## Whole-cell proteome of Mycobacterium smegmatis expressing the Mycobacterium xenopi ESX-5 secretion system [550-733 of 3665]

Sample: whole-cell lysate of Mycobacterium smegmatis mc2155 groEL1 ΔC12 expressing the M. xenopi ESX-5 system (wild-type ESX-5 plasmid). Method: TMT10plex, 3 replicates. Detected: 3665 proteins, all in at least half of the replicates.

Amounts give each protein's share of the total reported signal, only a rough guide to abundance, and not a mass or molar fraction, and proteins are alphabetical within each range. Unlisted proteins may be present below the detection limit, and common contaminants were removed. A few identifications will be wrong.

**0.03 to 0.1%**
add (Adenosine deaminase); aftD (Alpha-(1->3)-arabinofuranosyltransferase); argF (Ornithine carbamoyltransferase); argH (Argininosuccinate lyase); aroB (3-dehydroquinate synthase); cinA (CinA-like protein); ctpE (Calcium-transporting ATPase CtpE); cysS (Cysteine--tRNA ligase); dacB (Carboxypeptidase DacB).
dapE (Succinyl-diaminopimelate desuccinylase); dnaA (Chromosomal replication initiator protein DnaA); eccB1 (ESX-1 secretion system ATPase EccB1); eccCb1 (ESX-1 secretion system protein EccCb1); eccE1 (ESX-1 secretion system protein EccE1); era (GTPase Era); etfB (Electron transfer flavoprotein, beta subunit); fadD19 (Medium/long-chain-fatty-acid--CoA/3-oxocholest-4-en-26-oate--CoA ligase); fadD28 (Acyl-CoA synthase).
fpg (Formamidopyrimidine-DNA glycosylase); ftsE (Cell division ATP-binding protein FtsE); glnD (Bifunctional uridylyltransferase/uridylyl-removing enzyme); glyA (Serine hydroxymethyltransferase); groES (Co-chaperonin GroES); gtf1 (Glycosyl transferase); hisF (Imidazole glycerol phosphate synthase subunit HisF); hpf (Ribosome hibernation promoting factor); hutU (Urocanate hydratase).
hypD (Hydrogenase expression/formation protein HypD); ku (Non-homologous end joining protein Ku); lhr (Lhr helicase/ probable uracil glycosylase); map (Methionine aminopeptidase); metN (Methionine import ATP-binding protein MetN); mftC (Mycofactocin maturase MftC); miaB (tRNA-2-methylthio-N(6)-dimethylallyladenosine synthase); mprA (Response regulator MprA); mprB (Signal transduction histidine-protein kinase/phosphatase MprB).
mshC (L-cysteine:1D-myo-inositol 2-amino-2-deoxy-alpha-D-glucopyranoside ligase); MSMEG_0053 (CobQ/CobB/MinD/ParA nucleotide binding domain-containing protein); MSMEG_0097 (Oxidoreductase, zinc-binding dehydrogenase family protein); MSMEG_0108 (Acyl-CoA dehydrogenase); MSMEG_0203 (IS1096, tnpR protein); MSMEG_0211 (ABC transporter, ATP-binding protein); MSMEG_0236 (Putative conserved transmembrane protein); MSMEG_0238 (O-acetylhomoserine/O-acetylserine sulfhydrylase); MSMEG_0371 (MaoC like domain protein).
MSMEG_0392 (Putative glycosyl transferase); MSMEG_0409 (Condensation domain protein); MSMEG_0642 (Hypothetical ABC transporter permease protein YliD); MSMEG_0698 (Isoniazid inductible protein IniC); MSMEG_0719 (Flavohemoprotein); MSMEG_0848 (NADH ubiquinone oxidoreductase subunit 5); MSMEG_0899 (Prolyl oligopeptidase family protein); MSMEG_0946 (NAD dependent epimerase/dehydratase family protein); MSMEG_0983 (Two-component system response regulator).
MSMEG_1010 (Transcriptional regulator, TetR family protein); MSMEG_1011 (Short chain dehydrogenase); MSMEG_1029 (Probable transcriptional regulatory protein); MSMEG_1073 (Oxidoreductase, short-chain dehydrogenase/reductase family protein); MSMEG_1245 (Phosphoadenosine phosphosulfate reductase); MSMEG_1253 (Uncharacterized protein); MSMEG_1279 (Uncharacterized protein MSMEG_1279/MSMEI_1241); MSMEG_1322 (ErfK/YbiS/YcfS/YnhG family protein); MSMEG_1350 (Cyclopropane-fatty-acyl-phospholipid synthase 1).
MSMEG_1366 (ABC transporter, ATP-binding protein); MSMEG_1517 (Spfh domain/band 7 family protein, putative); MSMEG_1594 (Enoyl-CoA hydratase); MSMEG_1640 (ATP/GTP-binding protein); MSMEG_1652 (O-acetylhomoserine sulfhydrylase); MSMEG_1682 (Flavin-containing monooxygenase FMO); MSMEG_1809 (Putative thiosulfate sulfurtransferase); MSMEG_1835 (TobH protein); MSMEG_1882 (Diacylglycerol O-acyltransferase).
MSMEG_1886 (Fatty acid desaturase); MSMEG_1981 (Deazaflavin-dependent nitroreductase family protein); MSMEG_2038 (Monooxygenase, flavin-binding family protein); MSMEG_2045 (Monoxygenase); MSMEG_2073 (CAIB/BAIF family protein); MSMEG_2090 (Cell division protein FtsX); MSMEG_2408 (Aldo-keto reductase MSMEG_2408/MSMEI_2347); MSMEG_2416 (Cell division initiation protein); MSMEG_2612 (Serine aminopeptidase S33 domain-containing protein).
MSMEG_2615 (Chelatase); MSMEG_2667 (HpcH/HpaI aldolase/citrate lyase family protein, putative); MSMEG_2727 (Glutamate binding protein); MSMEG_2738 (Biotin sulfoxide reductase); MSMEG_2760 (Polyphosphate glucokinase); MSMEG_2793 (Sensor-type histidine kinase PrrB); MSMEG_2940 (Probable transcriptional regulatory protein MSMEG_2940/MSMEI_2866); MSMEG_2963 (Bacterial extracellular solute-binding protein, family protein 5); MSMEG_2974 (Peptidyl-prolyl cis-trans isomerase).
MSMEG_2982 (Putative periplasmic binding protein); MSMEG_3106 (Quinone oxidoreductase); MSMEG_3255 (DoxX subfamily protein, putative); MSMEG_3259 (Acyl-CoA dehydrogenase); MSMEG_3457 (DoxD family protein/pyridine nucleotide-disulfide oxidoreductase); MSMEG_3605 (Sorbitol dehydrogenase); MSMEG_3620 (Luciferase-like domain-containing protein); MSMEG_3637 (CBS domain protein); MSMEG_3748 (Thiamin pyrophosphokinase, catalytic domain protein).
MSMEG_3783 (Acyl-CoA dehydrogenase); MSMEG_3822 (Regulatory protein GntR, HTH); MSMEG_3906 (tRNA (adenine(58)-N(1))-methyltransferase TrmI); MSMEG_4187 (Cell envelope protein); MSMEG_4240 (Polyprenyl synthetase); MSMEG_4250 (Putative membrane transport ATPase); MSMEG_4261 (Cytochrome bc1 complex cytochrome c subunit); MSMEG_4273 (Integral membrane protein); MSMEG_4287 (Integral membrane protein).
MSMEG_4362 (Universal stress protein family protein); MSMEG_4470 (ABC transporter); MSMEG_4495 (CBS domain protein); MSMEG_4570 (Circularly permuted ATPgrasp domain-containing protein); MSMEG_4572 (DNA polymerase III, delta subunit); MSMEG_4632 (Saccharopine dehydrogenase); MSMEG_4682 (Na+/H+ antiporter); MSMEG_4704 (Acyltransferase family protein); MSMEG_4709 (Enoyl-CoA hydratase).
MSMEG_4715 (Acyl-CoA dehydrogenase); MSMEG_4891 (Alkyl hydroperoxide reductase C); MSMEG_4962 (RemO protein); MSMEG_4985 (Carbonic anhydrase); MSMEG_5044 (ATPase); MSMEG_5068 (Iron-sulfur cluster carrier protein); MSMEG_5248 (Acyl-[ACP] desaturase); MSMEG_5267 (Glutaryl-CoA dehydrogenase); MSMEG_5268 (Integral membrane protein).
MSMEG_5287 (Dehydrogenase); MSMEG_5420 (Deferrochelatase/peroxidase); MSMEG_5452 (DUF5642 domain-containing protein); MSMEG_5470 (Molybdopterin molybdenumtransferase); MSMEG_5512 (Magnesium chelatase); MSMEG_5513 (Serine/threonine-protein kinase PknE); MSMEG_5739 (Putative long-chain fatty-acid--CoA ligase); MSMEG_5849 (RelA/SpoT domain-containing protein); MSMEG_5894 (Mammalian cell entry protein).
MSMEG_5898 (Virulence factor Mce family protein); MSMEG_5943 (Putative peroxisomal multifunctional enzyme type 2); MSMEG_6001 (Enoyl-CoA hydratase); MSMEG_6038 (Pigment production hydroxylase); MSMEG_6092 (Lsr2 protein); MSMEG_6142 (UDP-glucose 4-epimerase); MSMEG_6201 (Transglycosylase) from Mycobacterium smegmatis; MSMEG_6276 (Mur ligase family protein); MSMEG_6363 (Cysteine desulfurase family protein).
MSMEG_6412 (Uncharacterized protein); MSMEG_6565 (N-acetyltransferase domain-containing protein); MSMEG_6575 (Beta-lactamase); MSMEG_6595 (Secreted protein); MSMEG_6686 (Glutaryl-CoA dehydrogenase); MSMEG_6746 (Oxidoreductase, aldo/keto reductase family protein); MSMEG_6754 (MaoC like domain protein); MSMEG_6783 (Integral membrane protein); MSMEG_6929 (Integral membrane protein MviN, putative).
mtrA (DNA-binding response regulator MtrA); mtrB (Sensor histidine kinase MtrB); murC (UDP-N-acetylmuramate--L-alanine ligase); nadA (Quinolinate synthase); nadB (L-aspartate oxidase); nadC (Nicotinate-nucleotide pyrophosphorylase); P1595_MycP5; pdtaS (Sensor histidine kinase PdtaS); pdxH (Pyridoxine/pyridoxamine 5'-phosphate oxidase).
pknB (Serine/threonine-protein kinase PknB); pknG (Serine/threonine-protein kinase PknG); prfA (Peptide chain release factor 1); prfC (Peptide chain release factor 3); priA (Probable primosomal protein N'); proC (Pyrroline-5-carboxylate reductase); prs (Ribose-phosphate pyrophosphokinase); pyrB (Aspartate carbamoyltransferase catalytic subunit); ribF (Riboflavin biosynthesis protein).
rip1 (Zinc metalloprotease Rip1); rpmB (50S ribosomal protein L28) from Mycobacterium smegmatis; rpmE (Large ribosomal subunit protein bL31); rpmG1 (Large ribosomal subunit protein bL33A); rpsF (Small ribosomal subunit protein bS6); rpsJ (Small ribosomal subunit protein uS10); sodA (Superoxide dismutase [Mn]); sun (Ribosomal RNA small subunit methyltransferase B); thiO (Glycine oxidase ThiO).
trpE (Anthranilate synthase component 1); tyrS (Tyrosine--tRNA ligase); ureC (Urease subunit alpha); xth (Exodeoxyribonuclease III).